== VIT_08s0007g01660, Protein SSUH2-like in Vitis vinifera ==

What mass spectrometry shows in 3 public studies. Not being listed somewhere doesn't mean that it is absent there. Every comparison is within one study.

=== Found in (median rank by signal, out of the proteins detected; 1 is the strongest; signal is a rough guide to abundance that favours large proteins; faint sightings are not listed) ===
berry skin; no. 600 of 1000 (1 study)
leaf petiole (Vitis vinifera with Grapevine red blotch virus); no. 1900 of 4000 (1 study)
leaf petiole; no. 1900 of 3900 (1 study)

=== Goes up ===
veraison vs pre-veraison, in berry mesocarp of Niagara Rosada grapevine: 4.4× (n=3)
post-veraison vs pre-veraison, in berry mesocarp of Niagara Rosada grapevine: 4.9× (n=3)